## Phosphorylated RNA polymerase II interactome of human HEK293 cells two hours after hydrogen peroxide compared with untreated cells

Flp-In T-REx HEK293 cells were exposed to 1 mM hydrogen peroxide for 15 minutes and allowed to recover for two hours after the medium was replaced. These cells were compared with untreated cells. Proteins associated with chromatin-bound, C-terminal-domain-phosphorylated RNA polymerase II were captured with the 4H8 antibody.

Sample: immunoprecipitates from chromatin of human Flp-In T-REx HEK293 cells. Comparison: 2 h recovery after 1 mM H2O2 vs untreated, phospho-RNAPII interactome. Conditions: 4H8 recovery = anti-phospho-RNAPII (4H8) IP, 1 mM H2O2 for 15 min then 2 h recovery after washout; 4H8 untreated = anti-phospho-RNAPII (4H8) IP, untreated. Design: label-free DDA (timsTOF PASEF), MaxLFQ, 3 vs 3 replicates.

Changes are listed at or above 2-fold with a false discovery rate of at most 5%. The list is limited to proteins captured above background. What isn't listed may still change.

Of 1594 proteins compared, 29 were higher and 27 lower in “4H8 recovery” than in “4H8 untreated”.

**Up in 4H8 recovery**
* TOPBP1	4.1-fold, 3/3 agree
* BABAM2	3.9-fold, 3/3 agree
* PRR36	3.7-fold, 3/3 agree
* UBN1	3.4-fold, 3/3 agree
* ABRAXAS1	3.4-fold, 3/3 agree
* SETD2	3.4-fold, 3/3 agree
* TP53BP1	3.2-fold, 3/3 agree
* S100A10	3-fold, 3/3 agree
* BRCC3	3-fold, 3/3 agree
* UIMC1	3-fold, 3/3 agree
* ARMC5	2.9-fold, 3/3 agree
* RPL7	2.7-fold, 3/3 agree
* PWWP3A	2.7-fold, 3/3 agree
* HIRA	2.7-fold, 3/3 agree
* CABIN1	2.6-fold, 3/3 agree
* SAMD1	2.5-fold, 3/3 agree
* MACF1	2.5-fold, 3/3 agree
* UBN2	2.4-fold, 3/3 agree
* ASF1A	2.4-fold, 3/3 agree
* PRMT1	2.3-fold, 3/3 agree
* SRPK2	2.2-fold, 3/3 agree
* PPIA	2.1-fold, 3/3 agree
* NOL6	2.1-fold, 3/3 agree
* RNGTT	2-fold, 3/3 agree
* CREM	2-fold, 3/3 agree

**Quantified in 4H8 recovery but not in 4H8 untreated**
* ASPM	3/3 replicates
* AMOTL2	3/3 replicates
* BABAM1	3/3 replicates
* NSUN2	3/3 replicates

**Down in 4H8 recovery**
* NUP210	11-fold, 3/3 agree
* TCF3	5.3-fold, 3/3 agree
* CPSF6	5.1-fold, 3/3 agree
* PCF11	4.2-fold, 3/3 agree
* NUDT21	4.1-fold, 3/3 agree
* FOXK2	3.8-fold, 3/3 agree
* MAF	3.6-fold, 3/3 agree
* RPRD1A	3.4-fold, 3/3 agree
* ASXL2	3.3-fold, 3/3 agree
* LSM3	3.3-fold, 2/2 agree
* CLP1	3.2-fold, 3/3 agree
* BRD3	3-fold, 3/3 agree
* TLE3	2.9-fold, 3/3 agree
* HTATSF1	2.8-fold, 3/3 agree
* NCOR1	2.8-fold, 3/3 agree
* BAP1	2.6-fold, 3/3 agree
* JADE1	2.5-fold, 3/3 agree
* IKZF5	2.3-fold, 3/3 agree
* RPRD1B	2.3-fold, 3/3 agree
* BRD2	2.3-fold, 3/3 agree
* RPRD2	2.3-fold, 3/3 agree
* MAFB	2.2-fold, 3/3 agree
* BRD4	2.2-fold, 3/3 agree
* GNL3L	2.2-fold, 3/3 agree
* ZMYM1	2.1-fold, 3/3 agree
* APLP2	2-fold, 3/3 agree
* CCAR1	2-fold, 3/3 agree

After recovery, polymerase co-precipitates more DNA damage signalling proteins, including TP53BP1, TOPBP1 and the BRCA1-A complex (ABRAXAS1, BRCC3, UIMC1, BABAM1, BABAM2). It also co-precipitates more of the HIRA–UBN1–CABIN1–ASF1A histone H3.3 chaperone machinery. Cleavage and polyadenylation factors (CPSF6, NUDT21, PCF11, CLP1) and the BET proteins BRD2, BRD3 and BRD4 co-precipitate less.